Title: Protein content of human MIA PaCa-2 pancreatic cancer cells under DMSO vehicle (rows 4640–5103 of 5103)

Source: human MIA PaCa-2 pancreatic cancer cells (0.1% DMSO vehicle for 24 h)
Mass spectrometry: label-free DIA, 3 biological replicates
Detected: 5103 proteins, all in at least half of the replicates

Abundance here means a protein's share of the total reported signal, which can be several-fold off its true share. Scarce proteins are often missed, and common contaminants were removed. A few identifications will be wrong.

PTPRS – Receptor-type tyrosine-protein phosphatase S	6.1 ppm
MAPRE3 – Microtubule-associated protein RP/EB family member 3	6.1 ppm
CLN3 – Battenin	6 ppm
CGAS – Cyclic GMP-AMP synthase	6 ppm
TPRN – Taperin	6 ppm
SIRT3 – NAD-dependent protein deacetylase sirtuin-3, mitochondrial	6 ppm
CRYZL1 – Quinone oxidoreductase-like protein 1	6 ppm
XYLT2 – Xylosyltransferase 2	6 ppm
SELENOO – Protein adenylyltransferase SelO, mitochondrial	5.9 ppm
EXD2 – Exonuclease 3'-5' domain-containing protein 2	5.9 ppm
ZNF771 – Zinc finger protein 771	5.9 ppm
POLE2 – DNA polymerase epsilon subunit 2	5.9 ppm
ZNF460 – Zinc finger protein 460	5.9 ppm
PAAF1 – Proteasomal ATPase-associated factor 1	5.9 ppm
ACY1 – Aminoacylase-1	5.9 ppm
ASAP1 – Arf-GAP with SH3 domain, ANK repeat and PH domain-containing protein 1	5.9 ppm
PIGA – Phosphatidylinositol N-acetylglucosaminyltransferase subunit A	5.9 ppm
MAP2K4 – Dual specificity mitogen-activated protein kinase kinase 4	5.9 ppm
THAP4 – Peroxynitrite isomerase THAP4	5.8 ppm
ACTR10 – Actin-related protein 10	5.8 ppm
ZDHHC20 – Palmitoyltransferase ZDHHC20	5.8 ppm
PDSS1 – All trans-polyprenyl-diphosphate synthase PDSS1	5.8 ppm
ICE2 – Little elongation complex subunit 2	5.8 ppm
TMEM59 – Transmembrane protein 59	5.8 ppm
SMG9 – Nonsense-mediated mRNA decay factor SMG9	5.8 ppm
STK11IP – Serine/threonine-protein kinase 11-interacting protein	5.8 ppm
COMMD1 – COMM domain-containing protein 1	5.8 ppm
CYP27C1 – Cytochrome P450 27C1	5.8 ppm
LIN9 – Protein lin-9 homolog	5.8 ppm
NCAPD3 – Condensin-2 complex subunit D3	5.8 ppm
ADAT2 – tRNA-specific adenosine deaminase 2	5.8 ppm
COG8 – Conserved oligomeric Golgi complex subunit 8	5.8 ppm
SPATS2 – Spermatogenesis-associated serine-rich protein 2	5.8 ppm
RAB24 – Ras-related protein Rab-24	5.7 ppm
ZCCHC3 – Zinc finger CCHC domain-containing protein 3	5.7 ppm
RNF214 – RING finger protein 214	5.7 ppm
DNAJC16 – DnaJ homolog subfamily C member 16	5.7 ppm
TPRKB – EKC/KEOPS complex subunit TPRKB	5.7 ppm
PHACTR4 – Phosphatase and actin regulator 4	5.7 ppm
BEND3 – BEN domain-containing protein 3	5.7 ppm
SMIM26 – Small integral membrane protein 26	5.7 ppm
GATA4 – Transcription factor GATA-4	5.7 ppm
OPA3 – Optic atrophy 3 protein	5.7 ppm
PLPP2 – Phospholipid phosphatase 2	5.6 ppm
ANAPC16 – Anaphase-promoting complex subunit 16	5.6 ppm
CHMP7 – Charged multivesicular body protein 7	5.6 ppm
PHF12 – PHD finger protein 12	5.6 ppm
COL1A2 – Collagen alpha-2(I) chain	5.6 ppm
AKTIP – AKT-interacting protein	5.6 ppm
TRIAP1 – TP53-regulated inhibitor of apoptosis 1	5.6 ppm
HSCB – Iron-sulfur cluster co-chaperone protein HscB	5.6 ppm
SEMA6B – Semaphorin-6B	5.6 ppm
RNF138 – E3 ubiquitin-protein ligase RNF138	5.5 ppm
SLC12A4 – Solute carrier family 12 member 4	5.5 ppm
ARRB1 – Beta-arrestin-1	5.5 ppm
CAV2 – Caveolin-2	5.5 ppm
TAF5L – TAF5-like RNA polymerase II p300/CBP-associated factor-associated factor 65 kDa subunit 5L	5.5 ppm
ASCC2 – Activating signal cointegrator 1 complex subunit 2	5.5 ppm
EXOC6 – Exocyst complex component 6	5.5 ppm
MAP3K20 – Mitogen-activated protein kinase kinase kinase 20	5.5 ppm
MED8 – Mediator of RNA polymerase II transcription subunit 8	5.5 ppm
RAB43 – Ras-related protein Rab-43	5.4 ppm
PIR – Pirin	5.4 ppm
GATAD1 – GATA zinc finger domain-containing protein 1	5.4 ppm
ZDHHC5 – Palmitoyltransferase ZDHHC5	5.4 ppm
TOR2A – Torsin-2A	5.4 ppm
UBR3 – E3 ubiquitin-protein ligase UBR3	5.4 ppm
FGF2 – Fibroblast growth factor 2	5.4 ppm
HABP4 – Intracellular hyaluronan-binding protein 4	5.4 ppm
NSL1 – Kinetochore-associated protein NSL1 homolog	5.3 ppm
TRERF1 – Transcriptional-regulating factor 1	5.3 ppm
RAP2C – Ras-related protein Rap-2c	5.3 ppm
STX17 – Syntaxin-17	5.3 ppm
TRIM4 – E3 ubiquitin-protein ligase TRIM4	5.3 ppm
PPIP5K2 – Inositol hexakisphosphate and diphosphoinositol-pentakisphosphate kinase 2	5.3 ppm
USP19 – Ubiquitin carboxyl-terminal hydrolase 19	5.3 ppm
GCC2 – GRIP and coiled-coil domain-containing protein 2	5.3 ppm
ZYG11B – Protein zyg-11 homolog B	5.3 ppm
POMK – Protein O-mannose kinase	5.3 ppm
B4GALT7 – Beta-1,4-galactosyltransferase 7	5.3 ppm
CYBRD1 – Plasma membrane ascorbate-dependent reductase CYBRD1	5.2 ppm
SNX7 – Sorting nexin-7	5.2 ppm
FASTKD3 – FAST kinase domain-containing protein 3, mitochondrial	5.2 ppm
MKRN1 – E3 ubiquitin-protein ligase makorin-1	5.2 ppm
DCAF6 – DDB1- and CUL4-associated factor 6	5.2 ppm
FSD1 – Fibronectin type III and SPRY domain-containing protein 1	5.2 ppm
COG7 – Conserved oligomeric Golgi complex subunit 7	5.2 ppm
CCDC90B – Coiled-coil domain-containing protein 90B, mitochondrial	5.2 ppm
CHD2 – Chromodomain-helicase-DNA-binding protein 2	5.2 ppm
SLC12A9 – Solute carrier family 12 member 9	5.2 ppm
SIX4 – Homeobox protein SIX4	5.2 ppm
RABEP2 – Rab GTPase-binding effector protein 2	5.1 ppm
GDE1 – Glycerophosphodiester phosphodiesterase 1	5.1 ppm
FOXJ2 – Forkhead box protein J2	5.1 ppm
CACUL1 – CDK2-associated and cullin domain-containing protein 1	5.1 ppm
NCAPH2 – Condensin-2 complex subunit H2	5 ppm
DNAJB2 – DnaJ homolog subfamily B member 2	5 ppm
SLC9A7 – Sodium/hydrogen exchanger 7	5 ppm
MED9 – Mediator of RNA polymerase II transcription subunit 9	5 ppm
NAA30 – N-alpha-acetyltransferase 30	5 ppm
BSDC1 – BSD domain-containing protein 1	5 ppm
NCOR2 – Nuclear receptor corepressor 2	5 ppm
TTI2 – TELO2-interacting protein 2	5 ppm
DCK – Deoxycytidine kinase	5 ppm
CGREF1 – Cell growth regulator with EF hand domain protein 1	5 ppm
ZNF644 – Zinc finger protein 644	4.9 ppm
LACTB – Serine beta-lactamase-like protein LACTB, mitochondrial	4.9 ppm
MYO10 – Unconventional myosin-X	4.9 ppm
MEAK7 – MTOR-associated protein MEAK7	4.9 ppm
AMOTL2 – Angiomotin-like protein 2	4.9 ppm
ZNF574 – Zinc finger protein 574	4.9 ppm
BNIP3L – BCL2/adenovirus E1B 19 kDa protein-interacting protein 3-like	4.8 ppm
SAMD4B – Protein Smaug homolog 2	4.8 ppm
ZMAT2 – Zinc finger matrin-type protein 2	4.8 ppm
CDC42EP3 – Cdc42 effector protein 3	4.8 ppm
FOSL1 – Fos-related antigen 1	4.8 ppm
GOLGA4 – Golgin subfamily A member 4	4.8 ppm
POGLUT1 – Protein O-glucosyltransferase 1	4.8 ppm
OS9 – Protein OS-9	4.8 ppm
NCOA4 – Nuclear receptor coactivator 4	4.7 ppm
STEAP3 – Metalloreductase STEAP3	4.7 ppm
OSBPL1A – Oxysterol-binding protein-related protein 1	4.7 ppm
OSBPL2 – Oxysterol-binding protein-related protein 2	4.7 ppm
MIDEAS – Mitotic deacetylase-associated SANT domain protein	4.7 ppm
LAMC1 – Laminin subunit gamma-1	4.7 ppm
PLAUR – Urokinase plasminogen activator surface receptor	4.7 ppm
SLC44A2 – Choline transporter-like protein 2	4.6 ppm
NSD1 – Histone-lysine N-methyltransferase, H3 lysine-36 specific	4.6 ppm
SLC39A1 – Zinc transporter ZIP1	4.6 ppm
LRCH4 – Leucine-rich repeat and calponin homology domain-containing protein 4	4.6 ppm
PHF21A – PHD finger protein 21A	4.6 ppm
OSMR – Oncostatin-M-specific receptor subunit beta	4.6 ppm
TAP2 – Antigen peptide transporter 2	4.6 ppm
CEP41 – Centrosomal protein of 41 kDa	4.6 ppm
ALAS1 – 5-aminolevulinate synthase, non-specific, mitochondrial	4.6 ppm
KTI12 – Protein KTI12 homolog	4.6 ppm
FBXO44 – F-box only protein 44	4.6 ppm
TMEM164 – Transmembrane protein 164	4.6 ppm
MLLT10 – Protein AF-10	4.6 ppm
WASHC3 – WASH complex subunit 3	4.6 ppm
ARHGEF12 – Rho guanine nucleotide exchange factor 12	4.5 ppm
CLK3 – Dual specificity protein kinase CLK3	4.5 ppm
LPGAT1 – Acyl-CoA:lysophosphatidylglycerol acyltransferase 1	4.5 ppm
KATNB1 – Katanin p80 WD40 repeat-containing subunit B1	4.5 ppm
LMTK2 – Serine/threonine-protein kinase LMTK2	4.5 ppm
ZRSR2P1/ZRSR2 – U2 small nuclear ribonucleoprotein auxiliary factor 35 kDa subunit-related protein 1	4.5 ppm
VEZF1 – Vascular endothelial zinc finger 1	4.5 ppm
FBXO21 – F-box only protein 21	4.5 ppm
RELCH – RAB11-binding protein RELCH	4.5 ppm
ZNF629 – Zinc finger protein 629	4.5 ppm
DHX34 – Probable ATP-dependent RNA helicase DHX34	4.5 ppm
ZZEF1 – Zinc finger ZZ-type and EF-hand domain-containing protein 1	4.4 ppm
USP12 – Ubiquitin carboxyl-terminal hydrolase 12	4.4 ppm
MGA – MAX gene-associated protein	4.4 ppm
ACP6 – Lysophosphatidic acid phosphatase type 6	4.4 ppm
CENPU – Centromere protein U	4.4 ppm
GTF3C6 – General transcription factor 3C polypeptide 6	4.4 ppm
CMC1 – COX assembly mitochondrial protein homolog	4.4 ppm
SLC30A5 – Proton-coupled zinc antiporter SLC30A5	4.4 ppm
PLD2 – Phospholipase D2	4.4 ppm
USP28 – Ubiquitin carboxyl-terminal hydrolase 28	4.4 ppm
DHX40 – Probable ATP-dependent RNA helicase DHX40	4.3 ppm
ZZZ3 – ZZ-type zinc finger-containing protein 3	4.3 ppm
RMC1 – Regulator of MON1-CCZ1 complex	4.3 ppm
ABHD17B – Alpha/beta hydrolase domain-containing protein 17B	4.3 ppm
PROCR – Endothelial protein C receptor	4.3 ppm
GPN2 – GPN-loop GTPase 2	4.3 ppm
ESRP2 – Epithelial splicing regulatory protein 2	4.3 ppm
LRSAM1 – E3 ubiquitin-protein ligase LRSAM1	4.3 ppm
SH3PXD2B – SH3 and PX domain-containing protein 2B	4.3 ppm
B3GLCT – Beta-1,3-glucosyltransferase	4.3 ppm
BRPF3 – Bromodomain and PHD finger-containing protein 3	4.3 ppm
PIP4P1 – Type 1 phosphatidylinositol 4,5-bisphosphate 4-phosphatase	4.3 ppm
KDM5A – Lysine-specific demethylase 5A	4.3 ppm
CIC – Protein capicua homolog	4.2 ppm
HAUS4 – HAUS augmin-like complex subunit 4	4.2 ppm
ATP2B1 – Plasma membrane calcium-transporting ATPase 1	4.2 ppm
HELZ – Probable helicase with zinc finger domain	4.2 ppm
CFAP36 – Cilia- and flagella-associated protein 36	4.2 ppm
HFE – Hereditary hemochromatosis protein	4.2 ppm
ZBTB1 – Zinc finger and BTB domain-containing protein 1	4.2 ppm
FANCG – Fanconi anemia group G protein	4.2 ppm
ATRIP – ATR-interacting protein	4.2 ppm
SMYD3 – Histone-lysine N-methyltransferase SMYD3	4.2 ppm
NEDD1 – Protein NEDD1	4.2 ppm
DHRSX – Polyprenol dehydrogenase	4.2 ppm
PLS1 – Plastin-1	4.2 ppm
PALS1 – Protein PALS1	4.2 ppm
CXADR – Coxsackievirus and adenovirus receptor	4.1 ppm
RNF149 – E3 ubiquitin-protein ligase RNF149	4.1 ppm
CEND1 – Cell cycle exit and neuronal differentiation protein 1	4.1 ppm
NIT1 – Deaminated glutathione amidase	4.1 ppm
ZWILCH – Protein zwilch homolog	4.1 ppm
PIGX – GPI alpha-1,4-mannosyltransferase I, stabilizing subunit	4.1 ppm
AGGF1 – Angiogenic factor with G patch and FHA domains 1	4.1 ppm
ANGEL2 – Protein angel homolog 2	4.1 ppm
RALBP1 – RalA-binding protein 1	4.1 ppm
ANKRD11 – Ankyrin repeat domain-containing protein 11	4.1 ppm
MCRIP2 – MAPK regulated corepressor interacting protein 2	4.1 ppm
EPHB2 – Ephrin type-B receptor 2	4 ppm
TCTN3 – Tectonic-3	4 ppm
MPP1 – 55 kDa erythrocyte membrane protein	4 ppm
CAMSAP2 – Calmodulin-regulated spectrin-associated protein 2	4 ppm
UBL7 – Ubiquitin-like protein 7	4 ppm
MMAA – Methylmalonic aciduria type A protein, mitochondrial	4 ppm
SNCG – Gamma-synuclein	4 ppm
ARSA – Arylsulfatase A	4 ppm
HDHD3 – Haloacid dehalogenase-like hydrolase domain-containing protein 3	3.9 ppm
E2F4 – Transcription factor E2F4	3.9 ppm
POLR3E – DNA-directed RNA polymerase III subunit RPC5	3.9 ppm
NSMCE2 – E3 SUMO-protein ligase NSE2	3.9 ppm
PLAU – Urokinase-type plasminogen activator	3.9 ppm
EGFL7 – Epidermal growth factor-like protein 7	3.9 ppm
ITPK1 – Inositol-tetrakisphosphate 1-kinase	3.9 ppm
ASAP2 – Arf-GAP with SH3 domain, ANK repeat and PH domain-containing protein 2	3.9 ppm
IFIT5 – Interferon-induced protein with tetratricopeptide repeats 5	3.9 ppm
EDEM3 – ER degradation-enhancing alpha-mannosidase-like protein 3	3.9 ppm
TMEM50B – Transmembrane protein 50B	3.9 ppm
GGA1 – ADP-ribosylation factor-binding protein GGA1	3.9 ppm
LPCAT4 – Lysophospholipid acyltransferase LPCAT4	3.8 ppm
ANTXR1 – Anthrax toxin receptor 1	3.8 ppm
KIAA1671 – Uncharacterized protein KIAA1671	3.8 ppm
ALKBH1 – Nucleic acid dioxygenase ALKBH1	3.8 ppm
BTN2A1 – Butyrophilin subfamily 2 member A1	3.8 ppm
RLIM – E3 ubiquitin-protein ligase RLIM	3.8 ppm
VPS33B – Vacuolar protein sorting-associated protein 33B	3.8 ppm
TRMU – Mitochondrial tRNA-specific 2-thiouridylase 1	3.7 ppm
SPAST – Spastin	3.7 ppm
RHBDD2 – Rhomboid domain-containing protein 2	3.7 ppm
MTMR12 – Myotubularin-related protein 12	3.7 ppm
PTRH1 – Peptidyl-tRNA hydrolase	3.7 ppm
MSL3 – MSL complex subunit 3	3.7 ppm
CHD3 – Chromodomain-helicase-DNA-binding protein 3	3.7 ppm
DNAJC21 – DnaJ homolog subfamily C member 21	3.7 ppm
MSMO1 – Methylsterol monooxygenase 1	3.7 ppm
MAFF – Transcription factor MafF	3.7 ppm
ALG10/ALG10B – Dol-P-Glc:Glc(2)Man(9)GlcNAc(2)-PP-Dol alpha-1,2-glucosyltransferase	3.7 ppm
ENDOD1 – Endonuclease domain-containing 1 protein	3.6 ppm
SLC41A3 – Solute carrier family 41 member 3	3.6 ppm
OTULIN – Ubiquitin thioesterase otulin	3.6 ppm
CNOT4 – CCR4-NOT transcription complex subunit 4	3.6 ppm
JAG2 – Protein jagged-2	3.6 ppm
KLHL26 – Kelch-like protein 26	3.6 ppm
EFR3A – Protein EFR3 homolog A	3.6 ppm
NECTIN3 – Nectin-3	3.6 ppm
HINT3 – Adenosine 5'-monophosphoramidase HINT3	3.6 ppm
ADO – 2-aminoethanethiol dioxygenase	3.6 ppm
UBTD1 – Ubiquitin domain-containing protein 1	3.6 ppm
MTF2 – Metal-response element-binding transcription factor 2	3.6 ppm
NCOA7 – Nuclear receptor coactivator 7	3.6 ppm
VEZT – Vezatin	3.5 ppm
KANSL3 – KAT8 regulatory NSL complex subunit 3	3.5 ppm
DCP1B – mRNA-decapping enzyme 1B	3.5 ppm
TADA1 – Transcriptional adapter 1	3.5 ppm
DPF2 – Zinc finger protein ubi-d4	3.5 ppm
JAK1 – Tyrosine-protein kinase JAK1	3.5 ppm
MANEA – Glycoprotein endo-alpha-1,2-mannosidase	3.5 ppm
CLK2 – Dual specificity protein kinase CLK2	3.5 ppm
SMTN – Smoothelin	3.4 ppm
ACAD10 – Acyl-CoA dehydrogenase family member 10	3.4 ppm
CROT – Peroxisomal carnitine O-octanoyltransferase	3.4 ppm
MAP3K7 – Mitogen-activated protein kinase kinase kinase 7	3.4 ppm
SRBD1 – S1 RNA-binding domain-containing protein 1	3.4 ppm
NCOA6 – Nuclear receptor coactivator 6	3.4 ppm
FAM118B – Protein FAM118B	3.4 ppm
MED31 – Mediator of RNA polymerase II transcription subunit 31	3.4 ppm
VPS37B – Vacuolar protein sorting-associated protein 37B	3.4 ppm
ZNF131 – Zinc finger protein 131	3.3 ppm
FADD – FAS-associated death domain protein	3.3 ppm
FEZ2 – Fasciculation and elongation protein zeta-2	3.3 ppm
KDM4B – Lysine-specific demethylase 4B	3.3 ppm
MBTPS1 – Membrane-bound transcription factor site-1 protease	3.3 ppm
GAS1 – Growth arrest-specific protein 1	3.3 ppm
COMMD4 – COMM domain-containing protein 4	3.3 ppm
WASHC2C – WASH complex subunit 2C	3.3 ppm
ABCC2 – ATP-binding cassette sub-family C member 2	3.3 ppm
SCD5 – Stearoyl-CoA desaturase 5	3.3 ppm
MASTL – Serine/threonine-protein kinase greatwall	3.3 ppm
ELOA – Elongin-A	3.3 ppm
WDR20 – WD repeat-containing protein 20	3.3 ppm
TTYH3 – Protein tweety homolog 3	3.3 ppm
ZKSCAN1 – Zinc finger protein with KRAB and SCAN domains 1	3.2 ppm
DLGAP4 – Disks large-associated protein 4	3.2 ppm
PIK3R2 – Phosphatidylinositol 3-kinase regulatory subunit beta	3.2 ppm
TRIM41 – E3 ubiquitin-protein ligase TRIM41	3.2 ppm
MLH1 – DNA mismatch repair protein Mlh1	3.2 ppm
MED11 – Mediator of RNA polymerase II transcription subunit 11	3.2 ppm
WDR89 – WD repeat-containing protein 89	3.2 ppm
SEPTIN6 – Septin-6	3.1 ppm
SKI – Ski oncogene	3.1 ppm
TBC1D22A – TBC1 domain family member 22A	3.1 ppm
RIPOR1 – Rho family-interacting cell polarization regulator 1	3.1 ppm
ARG2 – Arginase-2, mitochondrial	3.1 ppm
PHF20L1 – PHD finger protein 20-like protein 1	3.1 ppm
GATA2 – Endothelial transcription factor GATA-2	3.1 ppm
SPINDOC – Spindlin interactor and repressor of chromatin-binding protein	3.1 ppm
CEP78 – Centrosomal protein of 78 kDa	3.1 ppm
POLR3A – DNA-directed RNA polymerase III subunit RPC1	3 ppm
MTX3 – Metaxin-3	3 ppm
GJC1 – Gap junction gamma-1 protein	3 ppm
PLXND1 – Plexin-D1	3 ppm
HEATR5B – HEAT repeat-containing protein 5B	3 ppm
BRD1 – Bromodomain-containing protein 1	3 ppm
ITGA5 – Integrin alpha-5	3 ppm
CAMK1 – Calcium/calmodulin-dependent protein kinase type 1	3 ppm
RMI1 – RecQ-mediated genome instability protein 1	3 ppm
ACE – Angiotensin-converting enzyme	3 ppm
FBXO38 – F-box only protein 38	3 ppm
BLM – RecQ-like DNA helicase BLM	2.9 ppm
HDHD2 – Haloacid dehalogenase-like hydrolase domain-containing protein 2	2.9 ppm
CCDC9B – Coiled-coil domain-containing protein 9B	2.9 ppm
UCKL1 – Uridine-cytidine kinase-like 1	2.9 ppm
VPS37A – Vacuolar protein sorting-associated protein 37A	2.9 ppm
SEC24D – Protein transport protein Sec24D	2.9 ppm
SMURF2 – E3 ubiquitin-protein ligase SMURF2	2.8 ppm
GLRX2 – Glutaredoxin-2, mitochondrial	2.8 ppm
C19orf47 – Uncharacterized protein C19orf47	2.8 ppm
GDAP2 – Ganglioside-induced differentiation-associated protein 2	2.8 ppm
ING5 – Inhibitor of growth protein 5	2.8 ppm
LMBRD2 – G-protein coupled receptor-associated protein LMBRD2	2.8 ppm
FAM83H – Protein FAM83H	2.8 ppm
YJU2 – Splicing factor YJU2	2.7 ppm
SHOC2 – Leucine-rich repeat protein SHOC-2	2.7 ppm
TAF1 – Transcription initiation factor TFIID subunit 1	2.7 ppm
TYW1B/TYW1 – S-adenosyl-L-methionine-dependent tRNA 4-demethylwyosine synthase TYW1B	2.7 ppm
PDZD8 – PDZ domain-containing protein 8	2.7 ppm
KBTBD2 – Kelch repeat and BTB domain-containing protein 2	2.7 ppm
TIMELESS – Protein timeless homolog	2.7 ppm
RFX5 – DNA-binding protein RFX5	2.6 ppm
KLHL11 – Kelch-like protein 11	2.6 ppm
FAM169A – Soluble lamin-associated protein of 75 kDa	2.6 ppm
USP32 – Ubiquitin carboxyl-terminal hydrolase 32	2.6 ppm
BORCS6 – BLOC-1-related complex subunit 6	2.5 ppm
GDAP1 – Ganglioside-induced differentiation-associated protein 1	2.5 ppm
RPAP2 – Putative RNA polymerase II subunit B1 CTD phosphatase RPAP2	2.5 ppm
SIN3B – Paired amphipathic helix protein Sin3b	2.5 ppm
TEPSIN – AP-4 complex accessory subunit Tepsin	2.5 ppm
DCP1A – mRNA-decapping enzyme 1A	2.5 ppm
LLGL2 – LLGL scribble cell polarity complex component 2	2.5 ppm
PJA2 – E3 ubiquitin-protein ligase Praja-2	2.5 ppm
PRKAB1 – 5'-AMP-activated protein kinase subunit beta-1	2.5 ppm
MISP – Mitotic interactor and substrate of PLK1	2.5 ppm
BAP1 – Ubiquitin carboxyl-terminal hydrolase BAP1	2.5 ppm
ZFP90 – Zinc finger protein 90 homolog	2.5 ppm
CASP2 – Caspase-2	2.4 ppm
TREX1 – Three-prime repair exonuclease 1	2.4 ppm
DKK1 – Dickkopf-related protein 1	2.4 ppm
DNAJC25 – DnaJ homolog subfamily C member 25	2.4 ppm
MTFR1L – Mitochondrial fission regulator 1-like	2.4 ppm
IFRD1 – Interferon-related developmental regulator 1	2.4 ppm
CASP6 – Caspase-6	2.4 ppm
ZFAND5 – AN1-type zinc finger protein 5	2.4 ppm
SCAI – Protein SCAI	2.4 ppm
GTSE1 – G2 and S phase-expressed protein 1	2.4 ppm
FAM8A1 – Protein FAM8A1	2.3 ppm
RGPD5 – RANBP2-like and GRIP domain-containing protein 5/6	2.3 ppm
KIF21A – Kinesin-like protein KIF21A	2.3 ppm
LDHD – Probable D-lactate dehydrogenase, mitochondrial	2.3 ppm
PEX6 – Peroxisomal ATPase PEX6	2.3 ppm
SOWAHC – Ankyrin repeat domain-containing protein SOWAHC	2.3 ppm
HDAC6 – Protein deacetylase HDAC6	2.3 ppm
APTX – Aprataxin	2.3 ppm
FAM210B – Protein FAM210B, mitochondrial	2.3 ppm
TENT2 – Poly(A) RNA polymerase GLD2	2.3 ppm
GSDME – Gasdermin-E	2.3 ppm
ITPRID2 – Protein ITPRID2	2.2 ppm
CCDC85C – Coiled-coil domain-containing protein 85C	2.2 ppm
KCMF1 – E3 ubiquitin-protein ligase KCMF1	2.2 ppm
METTL15 – 12S rRNA N(4)-cytidine methyltransferase METTL15	2.2 ppm
DNAJB4 – DnaJ homolog subfamily B member 4	2.2 ppm
RBFA – Putative ribosome-binding factor A, mitochondrial	2.2 ppm
ARMCX2 – Armadillo repeat-containing X-linked protein 2	2.2 ppm
DNAAF2 – Protein kintoun	2.1 ppm
POMGNT1 – Protein O-linked-mannose beta-1,2-N-acetylglucosaminyltransferase 1	2.1 ppm
UBN2 – Ubinuclein-2	2.1 ppm
SEZ6L2 – Seizure 6-like protein 2	2.1 ppm
CLSPN – Claspin	2.1 ppm
OFD1 – Centriole and centriolar satellite protein OFD1	2.1 ppm
ITGB5 – Integrin beta-5	2 ppm
GXYLT1 – Glucoside xylosyltransferase 1	2 ppm
OSGEPL1 – tRNA N6-adenosine threonylcarbamoyltransferase, mitochondrial	2 ppm
L3MBTL3 – Lethal(3)malignant brain tumor-like protein 3	2 ppm
VPS13C – Intermembrane lipid transfer protein VPS13C	2 ppm
STAT2 – Signal transducer and activator of transcription 2	2 ppm
L1CAM – Neural cell adhesion molecule L1	2 ppm
VTI1A – Vesicle transport through interaction with t-SNAREs homolog 1A	2 ppm
FKRP – Ribitol 5-phosphate transferase FKRP	2 ppm
ASXL2 – Putative Polycomb group protein ASXL2	1.9 ppm
ARFRP1 – ADP-ribosylation factor-related protein 1	1.9 ppm
FANCA – Fanconi anemia group A protein	1.9 ppm
COMTD1 – Catechol O-methyltransferase domain-containing protein 1	1.8 ppm
PDP1 – [Pyruvate dehydrogenase [acetyl-transferring]]-phosphatase 1, mitochondrial	1.8 ppm
MVK – Mevalonate kinase	1.8 ppm
SUOX – Sulfite oxidase, mitochondrial	1.8 ppm
TLK1 – Serine/threonine-protein kinase tousled-like 1	1.8 ppm
FAT1 – Protocadherin Fat 1	1.8 ppm
APC – Adenomatous polyposis coli protein	1.7 ppm
LAMA5 – Laminin subunit alpha-5	1.7 ppm
TFAP4 – Transcription factor AP-4	1.7 ppm
KMT2C – Histone-lysine N-methyltransferase 2C	1.7 ppm
CDK5RAP2 – CDK5 regulatory subunit-associated protein 2	1.7 ppm
NLRX1 – NLR family member X1	1.7 ppm
RALGAPB – Ral GTPase-activating protein subunit beta	1.7 ppm
CCNT2 – Cyclin-T2	1.7 ppm
ZNF654 – Zinc finger protein 654	1.7 ppm
UBN1 – Ubinuclein-1	1.7 ppm
JMJD1C – Probable JmjC domain-containing histone demethylation protein 2C	1.7 ppm
SFN – 14-3-3 protein sigma	1.7 ppm
MBOAT2 – Membrane-bound glycerophospholipid O-acyltransferase 2	1.6 ppm
ATP1A3 – Sodium/potassium-transporting ATPase subunit alpha-3	1.6 ppm
SDR39U1 – Epimerase family protein SDR39U1	1.6 ppm
SLC6A9 – Sodium- and chloride-dependent glycine transporter 1	1.6 ppm
CNOT7 – CCR4-NOT transcription complex subunit 7	1.6 ppm
MTSS2 – Protein MTSS 2	1.6 ppm
RFXAP – Regulatory factor X-associated protein	1.6 ppm
KIF3B – Kinesin-like protein KIF3B	1.6 ppm
EIF4ENIF1 – Eukaryotic translation initiation factor 4E transporter	1.6 ppm
SYDE1 – Rho GTPase-activating protein SYDE1	1.6 ppm
MIER1 – Mesoderm induction early response protein 1	1.6 ppm
ZNF316 – Zinc finger protein 316	1.5 ppm
MYCBP2 – E3 ubiquitin-protein ligase MYCBP2	1.5 ppm
GIT2 – ARF GTPase-activating protein GIT2	1.5 ppm
ZBTB11 – Zinc finger and BTB domain-containing protein 11	1.4 ppm
TTC33 – Tetratricopeptide repeat protein 33	1.4 ppm
ACKR3 – Atypical chemokine receptor 3	1.4 ppm
TWNK – Twinkle mtDNA helicase	1.3 ppm
TNIP1 – TNFAIP3-interacting protein 1	1.3 ppm
FHIP2B – FHF complex subunit HOOK-interacting protein 2B	1.3 ppm
YAF2 – YY1-associated factor 2	1.3 ppm
ABAT – 4-aminobutyrate aminotransferase, mitochondrial	1.2 ppm
HPS6 – BLOC-2 complex member HPS6	1.2 ppm
CNOT6 – CCR4-NOT transcription complex subunit 6	1.2 ppm
HAUS7 – HAUS augmin-like complex subunit 7	1.2 ppm
BCORL1 – BCL-6 corepressor-like protein 1	1.2 ppm
AS3MT – Arsenite methyltransferase	1.2 ppm
PSEN2 – Presenilin-2	1.2 ppm
CLYBL – Citramalyl-CoA lyase, mitochondrial	1.1 ppm
SHKBP1 – SH3KBP1-binding protein 1	1.1 ppm
CLOCK – Circadian locomoter output cycles protein kaput	1.1 ppm
BRCA1 – Breast cancer type 1 susceptibility protein	1.1 ppm
MRC2 – C-type mannose receptor 2	1.1 ppm
ARSB – Arylsulfatase B	1 ppm
NDUFA7 – NADH dehydrogenase [ubiquinone] 1 alpha subcomplex subunit 7	0.99 ppm
C2CD2 – C2 domain-containing protein 2	0.99 ppm
CDKN1B – Cyclin-dependent kinase inhibitor 1B	0.95 ppm
PAQR7 – Membrane progestin receptor alpha	0.95 ppm
ARL15 – ADP-ribosylation factor-like protein 15	0.93 ppm
FNBP1L – Formin-binding protein 1-like	0.9 ppm
HMGXB4 – HMG domain-containing protein 4	0.9 ppm
ERCC5 – DNA excision repair protein ERCC-5	0.9 ppm
PI4K2B – Phosphatidylinositol 4-kinase type 2-beta	0.88 ppm
FADS3 – Fatty acid desaturase 3	0.88 ppm
PIK3C2A – Phosphatidylinositol 4-phosphate 3-kinase C2 domain-containing subunit alpha	0.87 ppm
NRSN2 – Neurensin-2	0.84 ppm
DNAJC1 – DnaJ homolog subfamily C member 1	0.81 ppm
SETD9 – SET domain-containing protein 9	0.78 ppm
FKBP14 – Peptidyl-prolyl cis-trans isomerase FKBP14	0.75 ppm
PXMP2 – Peroxisomal membrane protein 2	0.74 ppm
PAK1 – Serine/threonine-protein kinase PAK 1	0.73 ppm
SLC17A5 – Sialin	0.59 ppm
SLC27A1 – Long-chain fatty acid transport protein 1	0.43 ppm
SCYL3 – Protein-associating with the carboxyl-terminal domain of ezrin	0.38 ppm
ENTR1 – Endosome-associated-trafficking regulator 1	0.36 ppm
ARHGEF40 – Rho guanine nucleotide exchange factor 40	0.27 ppm